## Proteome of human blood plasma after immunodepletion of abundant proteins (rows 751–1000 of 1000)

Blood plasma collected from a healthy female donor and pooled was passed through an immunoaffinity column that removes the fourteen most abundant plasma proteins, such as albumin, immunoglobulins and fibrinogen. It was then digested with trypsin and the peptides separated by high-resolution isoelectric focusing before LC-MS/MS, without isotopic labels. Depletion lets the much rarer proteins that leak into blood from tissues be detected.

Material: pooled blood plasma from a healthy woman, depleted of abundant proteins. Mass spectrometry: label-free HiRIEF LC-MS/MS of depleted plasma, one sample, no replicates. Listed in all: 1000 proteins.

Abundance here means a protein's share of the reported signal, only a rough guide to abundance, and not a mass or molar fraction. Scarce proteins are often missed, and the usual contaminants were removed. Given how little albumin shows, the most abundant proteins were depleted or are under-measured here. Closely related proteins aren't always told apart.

| rank | gene | protein | share (ppm) |
| --- | --- | --- | --- |
| 751 | TNFRSF1B | tumor necrosis factor receptor superfamily, member 1B | 8.4 |
| 752 | PPP2R4 | protein phosphatase 2A activator, regulatory subunit 4 | 8.3 |
| 753 | CDH23 | Cadherin-23 | 8.2 |
| 754 | ENPP3 | Ectonucleotide pyrophosphatase/phosphodiesterase family member 3 | 8.2 |
| 755 | PTGFRN | Prostaglandin F2 receptor negative regulator | 8.2 |
| 756 | IDE | Insulin-degrading enzyme | 8.2 |
| 757 | TMOD1 | Tropomodulin-1 | 8.2 |
| 758 | EIF4A1 | eukaryotic translation initiation factor 4A1 | 8.2 |
| 759 | ACTN4 | Alpha-actinin-4 | 8.2 |
| 760 | MMP19 | matrix metallopeptidase 19 | 8.2 |
| 761 | LAMA3 | Laminin subunit alpha-3 | 8.1 |
| 762 | FAT2 | Protocadherin Fat 2 | 8.1 |
| 763 | PSMB1 | Proteasome subunit beta type-1 | 8 |
| 764 | HARS | histidyl-tRNA synthetase | 8 |
| 765 | MAT2B | Methionine adenosyltransferase 2 subunit beta | 7.9 |
| 766 | OS9 | Protein OS-9 | 7.9 |
| 767 | MGAM | Maltase-glucoamylase | 7.9 |
| 768 | IPO7 | Importin-7 | 7.9 |
| 769 | UCHL3 | ubiquitin carboxyl-terminal esterase L3 (ubiquitin thiolesterase) | 7.9 |
| 770 | VLDLR | very low density lipoprotein receptor | 7.9 |
| 771 | COL6A6 | Collagen alpha-6(VI) chain | 7.8 |
| 772 | CUL1 | cullin 1 | 7.8 |
| 773 | TUBB4A | tubulin, beta 4A class IVa | 7.8 |
| 774 | BIN1 | Myc box-dependent-interacting protein 1 | 7.7 |
| 775 | PSMC4 | 26S proteasome regulatory subunit 6B | 7.6 |
| 776 | TOR1B | Torsin-1B | 7.5 |
| 777 | HEG1 | Protein HEG homolog 1 | 7.3 |
| 778 | MTHFD1 | methylenetetrahydrofolate dehydrogenase (NADP+ dependent) 1, methenyltetrahydrofolate cyclohydrolase, formyltetrahydrofolate synthetase | 7.3 |
| 779 | AEBP1 | Adipocyte enhancer-binding protein 1 | 7.3 |
| 780 | ANK1 | Ankyrin-1 | 7.3 |
| 781 | RNH1 | Ribonuclease inhibitor | 7.2 |
| 782 | ROBO2 | roundabout, axon guidance receptor, homolog 2 (Drosophila) | 7.2 |
| 783 | BPNT1 | 3'(2'),5'-bisphosphate nucleotidase 1 | 7.1 |
| 784 | GAPDH | Glyceraldehyde-3-phosphate dehydrogenase | 7.1 |
| 785 | CD101 | Immunoglobulin superfamily member 2 | 7 |
| 786 | CAPZB | capping protein (actin filament) muscle Z-line, beta | 7 |
| 787 | MAPK1 | Mitogen-activated protein kinase 1 | 7 |
| 788 | IQGAP1 | Ras GTPase-activating-like protein IQGAP1 | 7 |
| 789 | NAMPT | nicotinamide phosphoribosyltransferase | 7 |
| 790 | CACNA2D2 | Voltage-dependent calcium channel subunit alpha-2/delta-2 | 6.9 |
| 791 | ME1 | NADP-dependent malic enzyme | 6.8 |
| 792 | MANF | mesencephalic astrocyte-derived neurotrophic factor | 6.8 |
| 793 | CCT6A | T-complex protein 1 subunit zeta | 6.7 |
| 794 | CLIC4 | Chloride intracellular channel protein 4 | 6.6 |
| 795 | NTRK2 | BDNF/NT-3 growth factors receptor | 6.6 |
| 796 | AHNAK2 | Protein AHNAK2 | 6.6 |
| 797 | LAMA5 | Laminin subunit alpha-5 | 6.5 |
| 798 | PPP2R1A | Serine/threonine-protein phosphatase 2A 65 kDa regulatory subunit A alpha isoform | 6.5 |
| 799 | MESD | LRP chaperone MESD | 6.4 |
| 800 | PLCB3 | 1-phosphatidylinositol 4,5-bisphosphate phosphodiesterase beta-3 | 6.3 |
| 801 | ACTC1 | Actin, alpha cardiac muscle 1 | 6.3 |
| 802 | HLA-A | HLA class I histocompatibility antigen, A alpha chain | 6.2 |
| 803 | PFAS | Phosphoribosylformylglycinamidine synthase | 6.1 |
| 804 | CCN2 | CCN family member 2 | 6.1 |
| 805 | LYZ | Lysozyme C | 6.1 |
| 806 | KIAA1671 | Uncharacterized protein KIAA1671 | 6 |
| 807 | CCDC80 | Coiled-coil domain-containing protein 80 | 6 |
| 808 | DIAPH1 | diaphanous-related formin 1 | 5.8 |
| 809 | TINAGL1 | tubulointerstitial nephritis antigen-like 1 | 5.8 |
| 810 | HEBP1 | Heme-binding protein 1 | 5.8 |
| 811 | SLC39A10 | Zinc transporter ZIP10 | 5.7 |
| 812 | CRABP2 | Cellular retinoic acid-binding protein 2 | 5.6 |
| 813 | MAPRE1 | Microtubule-associated protein RP/EB family member 1 | 5.6 |
| 814 | MYOM3 | Myomesin-3 | 5.6 |
| 815 | PLXNA1 | Plexin-A1 | 5.6 |
| 816 | KLK3 | kallikrein-related peptidase 3 | 5.5 |
| 817 | AMPD3 | AMP deaminase 3 | 5.5 |
| 818 | ADSS2 | Adenylosuccinate synthetase isozyme 2 | 5.4 |
| 819 | OLFML3 | olfactomedin-like 3 | 5.4 |
| 820 | CNTN2 | Contactin-2 | 5.3 |
| 821 | NAP1L1 | nucleosome assembly protein 1-like 1 | 5.3 |
| 822 | DPYD | Dihydropyrimidine dehydrogenase [NADP(+)] | 5.3 |
| 823 | ITM2B | integral membrane protein 2B | 5.2 |
| 824 | SPTA1 | spectrin, alpha, erythrocytic 1 | 5.2 |
| 825 | PSMC5 | 26S proteasome regulatory subunit 8 | 5.2 |
| 826 | WDR1 | WD repeat domain 1 | 5.2 |
| 827 | ITGA2B | Integrin alpha-IIb | 5.1 |
| 828 | MAN2B1 | Lysosomal alpha-mannosidase | 5 |
| 829 | MRC2 | C-type mannose receptor 2 | 5 |
| 830 | KLK1 | Kallikrein-1 | 5 |
| 831 | ICAM2 | intercellular adhesion molecule 2 | 5 |
| 832 | NIT2 | Omega-amidase NIT2 | 4.9 |
| 833 | RPL18 | ribosomal protein L18 | 4.9 |
| 834 | USP15 | Ubiquitin carboxyl-terminal hydrolase 15 | 4.9 |
| 835 | RDX | radixin | 4.9 |
| 836 | PSMD12 | 26S proteasome non-ATPase regulatory subunit 12 | 4.9 |
| 837 | CANX | Calnexin | 4.9 |
| 838 | PLAUR | plasminogen activator, urokinase receptor | 4.8 |
| 839 | OTUB1 | OTU deubiquitinase, ubiquitin aldehyde binding 1 | 4.8 |
| 840 | XPNPEP1 | Xaa-Pro aminopeptidase 1 | 4.8 |
| 841 | ACTR1A | ARP1 actin-related protein 1 homolog A, centractin alpha (yeast) | 4.6 |
| 842 | CLEC4M | C-type lectin domain family 4, member M | 4.6 |
| 843 | PSMC3 | proteasome (prosome, macropain) 26S subunit, ATPase, 3 | 4.6 |
| 844 | LIFR | Leukemia inhibitory factor receptor | 4.6 |
| 845 | EFHD2 | EF-hand domain-containing protein D2 | 4.5 |
| 846 | LAMTOR1 | late endosomal/lysosomal adaptor, MAPK and MTOR activator 1 | 4.5 |
| 847 | SCRN1 | Secernin-1 | 4.4 |
| 848 | XPO1 | Exportin-1 | 4.4 |
| 849 | RAB5C | RAB5C, member RAS oncogene family | 4.4 |
| 850 | B3GAT3 | Galactosylgalactosylxylosylprotein 3-beta-glucuronosyltransferase 3 | 4.3 |
| 851 | IFNAR2 | Interferon alpha/beta receptor 2 | 4.3 |
| 852 | PSMD1 | 26S proteasome non-ATPase regulatory subunit 1 | 4.3 |
| 853 | CTTN | Src substrate cortactin | 4.3 |
| 854 | APOBR | apolipoprotein B receptor | 4.3 |
| 855 | SYNCRIP | synaptotagmin binding, cytoplasmic RNA interacting protein | 4.3 |
| 856 | FLNB | filamin B, beta | 4.2 |
| 857 | LTBP1 | latent transforming growth factor beta binding protein 1 | 4.1 |
| 858 | ST6GALNAC1 | ST6 (alpha-N-acetyl-neuraminyl-2,3-beta-galactosyl-1,3)-N-acetylgalactosaminide alpha-2,6-sialyltransferase 1 | 4.1 |
| 859 | EMILIN2 | EMILIN-2 | 4 |
| 860 | DSP | Desmoplakin | 4 |
| 861 | EPB41L3 | Band 4.1-like protein 3 | 4 |
| 862 | DSG3 | Desmoglein-3 | 4 |
| 863 | CPNE1 | copine I | 4 |
| 864 | HPGDS | Hematopoietic prostaglandin D synthase | 4 |
| 865 | PAM | Peptidyl-glycine alpha-amidating monooxygenase | 3.9 |
| 866 | B3GALT6 | Beta-1,3-galactosyltransferase 6 | 3.9 |
| 867 | GPS1 | G protein pathway suppressor 1 | 3.9 |
| 868 | TPM4 | tropomyosin 4 | 3.9 |
| 869 | LGMN | Legumain | 3.8 |
| 870 | ASL | argininosuccinate lyase | 3.8 |
| 871 | LSR | Lipolysis-stimulated lipoprotein receptor | 3.8 |
| 872 | DPYSL3 | Dihydropyrimidinase-related protein 3 | 3.8 |
| 873 | CPE | Carboxypeptidase E | 3.8 |
| 874 | SRC | Proto-oncogene tyrosine-protein kinase Src | 3.8 |
| 875 | PRPSAP2 | phosphoribosyl pyrophosphate synthetase-associated protein 2 | 3.7 |
| 876 | PLEC | Plectin | 3.7 |
| 877 | CHRDL1 | Chordin-like protein 1 | 3.7 |
| 878 | FLRT3 | Leucine-rich repeat transmembrane protein FLRT3 | 3.7 |
| 879 | EHD3 | EH domain-containing protein 3 | 3.7 |
| 880 | GAP43 | Neuromodulin | 3.7 |
| 881 | NRXN3 | neurexin 3 | 3.7 |
| 882 | MYH7 | Myosin-7 | 3.6 |
| 883 | ARPC1B | actin related protein 2/3 complex, subunit 1B, 41kDa | 3.6 |
| 884 | FH | Fumarate hydratase, mitochondrial | 3.6 |
| 885 | ANXA4 | annexin A4 | 3.6 |
| 886 | INSR | Insulin receptor | 3.6 |
| 887 | GPX1 | Glutathione peroxidase 1 | 3.6 |
| 888 | CA3 | Carbonic anhydrase 3 | 3.6 |
| 889 | RAB7A | RAB7A, member RAS oncogene family | 3.5 |
| 890 | TYRP1 | 5,6-dihydroxyindole-2-carboxylic acid oxidase | 3.5 |
| 891 | S100A6 | S100 calcium binding protein A6 | 3.5 |
| 892 | NAE1 | NEDD8-activating enzyme E1 regulatory subunit | 3.5 |
| 893 | CD99 | CD99 antigen | 3.5 |
| 894 | GUK1 | guanylate kinase 1 | 3.4 |
| 895 | EPB41L2 | erythrocyte membrane protein band 4.1-like 2 | 3.4 |
| 896 | TBCEL | Tubulin-specific chaperone cofactor E-like protein | 3.3 |
| 897 | GART | Trifunctional purine biosynthetic protein adenosine-3 | 3.3 |
| 898 | PPCS | Phosphopantothenate--cysteine ligase | 3.3 |
| 899 | DPYSL2 | dihydropyrimidinase-like 2 | 3.3 |
| 900 | LRSAM1 | E3 ubiquitin-protein ligase LRSAM1 | 3.2 |
| 901 | FAM20B | Glycosaminoglycan xylosylkinase | 3.2 |
| 902 | ITGB4 | Integrin beta-4 | 3.2 |
| 903 | CCT7 | T-complex protein 1 subunit eta | 3.2 |
| 904 | LRRFIP1 | Leucine-rich repeat flightless-interacting protein 1 | 3.1 |
| 905 | PACSIN2 | Protein kinase C and casein kinase substrate in neurons protein 2 | 3.1 |
| 906 | FKBP4 | FK506 binding protein 4, 59kDa | 3.1 |
| 907 | WDR44 | WD repeat-containing protein 44 | 3 |
| 908 | MEPE | matrix extracellular phosphoglycoprotein | 3 |
| 909 | EEF1B2 | Elongation factor 1-beta | 3 |
| 910 | KLB | Beta-klotho | 3 |
| 911 | NLN | neurolysin (metallopeptidase M3 family) | 2.9 |
| 912 | PGM2 | Phosphopentomutase | 2.9 |
| 913 | EPB41 | Protein 4.1 | 2.8 |
| 914 | ERBB2 | erb-b2 receptor tyrosine kinase 2 | 2.8 |
| 915 | TM2D3 | TM2 domain containing 3 | 2.8 |
| 916 | NEXN | nexilin (F actin binding protein) | 2.8 |
| 917 | LOXL3 | lysyl oxidase-like 3 | 2.7 |
| 918 | AFP | Alpha-fetoprotein | 2.7 |
| 919 | NDST2 | Bifunctional heparan sulfate N-deacetylase/N-sulfotransferase 2 | 2.7 |
| 920 | CST4 | Cystatin-S | 2.7 |
| 921 | DDX39B | DEAD (Asp-Glu-Ala-Asp) box polypeptide 39B | 2.7 |
| 922 | ITGA11 | Integrin alpha-11 | 2.7 |
| 923 | P4HA1 | Prolyl 4-hydroxylase subunit alpha-1 | 2.6 |
| 924 | COL14A1 | Collagen alpha-1(XIV) chain | 2.6 |
| 925 | PGM2L1 | Glucose 1,6-bisphosphate synthase | 2.6 |
| 926 | ILF3 | Interleukin enhancer-binding factor 3 | 2.6 |
| 927 | MMP3 | Stromelysin-1 | 2.6 |
| 928 | SCG2 | Secretogranin-2 | 2.6 |
| 929 | UFC1 | Ubiquitin-fold modifier-conjugating enzyme 1 | 2.5 |
| 930 | XYLT1 | Xylosyltransferase 1 | 2.5 |
| 931 | CPAMD8 | C3 and PZP-like alpha-2-macroglobulin domain-containing protein 8 | 2.5 |
| 932 | PITPNB | Phosphatidylinositol transfer protein beta isoform | 2.5 |
| 933 | CD163L1 | Scavenger receptor cysteine-rich type 1 protein M160 | 2.5 |
| 934 | PPP3CA | protein phosphatase 3, catalytic subunit, alpha isozyme | 2.5 |
| 935 | CILP | Cartilage intermediate layer protein 1 | 2.4 |
| 936 | B4GALNT2 | Beta-1,4 N-acetylgalactosaminyltransferase 2 | 2.4 |
| 937 | MAP2K1 | Dual specificity mitogen-activated protein kinase kinase 1 | 2.4 |
| 938 | GALNT14 | polypeptide N-acetylgalactosaminyltransferase 14 | 2.4 |
| 939 | CRISP2 | Cysteine-rich secretory protein 2 | 2.4 |
| 940 | MPP1 | membrane protein, palmitoylated 1, 55kDa | 2.3 |
| 941 | FCER2 | Fc fragment of IgE, low affinity II, receptor for (CD23) | 2.3 |
| 942 | ADAM10 | Disintegrin and metalloproteinase domain-containing protein 10 | 2.3 |
| 943 | RRBP1 | ribosome binding protein 1 | 2.3 |
| 944 | JUP | Junction plakoglobin | 2.3 |
| 945 | H4C1 | Histone H4 | 2.2 |
| 946 | QSOX2 | quiescin Q6 sulfhydryl oxidase 2 | 2.2 |
| 947 | TTN | Titin | 2.2 |
| 948 | CPS1 | Carbamoyl-phosphate synthase [ammonia], mitochondrial | 2.2 |
| 949 | CLEC11A | C-type lectin domain family 11 member A | 2.2 |
| 950 | CLCA4 | Calcium-activated chloride channel regulator 4 | 2.1 |
| 951 | H2BC5 | Histone H2B type 1-D | 2.1 |
| 952 | IGJ | immunoglobulin J polypeptide, linker protein for immunoglobulin alpha and mu polypeptides | 2 |
| 953 | MAP1A | Microtubule-associated protein 1A | 2 |
| 954 | CNTNAP4 | Contactin-associated protein-like 4 | 2 |
| 955 | TPK1 | thiamin pyrophosphokinase 1 | 2 |
| 956 | OTC | Ornithine transcarbamylase, mitochondrial | 1.9 |
| 957 | GPC1 | glypican 1 | 1.9 |
| 958 | MANEAL | Glycoprotein endo-alpha-1,2-mannosidase-like protein | 1.8 |
| 959 | CHST15 | Carbohydrate sulfotransferase 15 | 1.8 |
| 960 | KIRREL | kin of IRRE like (Drosophila) | 1.8 |
| 961 | PDAP1 | 28 kDa heat- and acid-stable phosphoprotein | 1.8 |
| 962 | GPC4 | Glypican-4 | 1.7 |
| 963 | PSMD10 | proteasome (prosome, macropain) 26S subunit, non-ATPase, 10 | 1.7 |
| 964 | PBXIP1 | Pre-B-cell leukemia transcription factor-interacting protein 1 | 1.7 |
| 965 | MYH2 | Myosin-2 | 1.6 |
| 966 | A2ML1 | Alpha-2-macroglobulin-like protein 1 | 1.6 |
| 967 | DBN1 | Drebrin | 1.6 |
| 968 | ADGRL3 | adhesion G protein-coupled receptor L3 | 1.6 |
| 969 | HMGCS1 | Hydroxymethylglutaryl-CoA synthase, cytoplasmic | 1.6 |
| 970 | COL7A1 | Collagen alpha-1(VII) chain | 1.4 |
| 971 | LDLR | Low-density lipoprotein receptor | 1.4 |
| 972 | RCSD1 | RCSD domain containing 1 | 1.4 |
| 973 | DCAF11 | DDB1 and CUL4 associated factor 11 | 1.4 |
| 974 | FKBP10 | Peptidyl-prolyl cis-trans isomerase FKBP10 | 1.4 |
| 975 | EPHX2 | epoxide hydrolase 2, cytoplasmic | 1.3 |
| 976 | HUWE1 | E3 ubiquitin-protein ligase HUWE1 | 1.3 |
| 977 | EHBP1L1 | EH domain-binding protein 1-like protein 1 | 1.3 |
| 978 | TBC1D24 | TBC1 domain family, member 24 | 1.3 |
| 979 | CSE1L | Exportin-2 | 1.3 |
| 980 | CAPNS1 | calpain, small subunit 1 | 1.3 |
| 981 | IST1 | increased sodium tolerance 1 homolog (yeast) | 1.3 |
| 982 | IPO5 | Importin-5 | 1.2 |
| 983 | LIMA1 | LIM domain and actin binding 1 | 1.2 |
| 984 | INF2 | inverted formin, FH2 and WH2 domain containing | 1.2 |
| 985 | TRABD2A | TraB domain containing 2A | 1.2 |
| 986 | SPTAN1 | Spectrin alpha chain, non-erythrocytic 1 | 1.1 |
| 987 | USP9X | Ubiquitin carboxyl-terminal hydrolase 9X | 1 |
| 988 | STXBP2 | syntaxin binding protein 2 | 1 |
| 989 | AKAP13 | A kinase (PRKA) anchor protein 13 | 0.92 |
| 990 | SCFD1 | Sec1 family domain-containing protein 1 | 0.88 |
| 991 | CALD1 | caldesmon 1 | 0.87 |
| 992 | PIGR | Polymeric immunoglobulin receptor | 0.85 |
| 993 | NHLRC2 | NHL repeat-containing protein 2 | 0.84 |
| 994 | FABP3 | fatty acid binding protein 3, muscle and heart | 0.82 |
| 995 | ANP32B | Acidic leucine-rich nuclear phosphoprotein 32 family member B | 0.76 |
| 996 | CUL4A | Cullin-4A | 0.72 |
| 997 | DENR | density-regulated protein | 0.7 |
| 998 | UBE2O | ubiquitin-conjugating enzyme E2O | 0.65 |
| 999 | LAIR1 | leukocyte-associated immunoglobulin-like receptor 1 | 0.55 |
| 1000 | BHMT | Betaine--homocysteine S-methyltransferase 1 | 0.45 |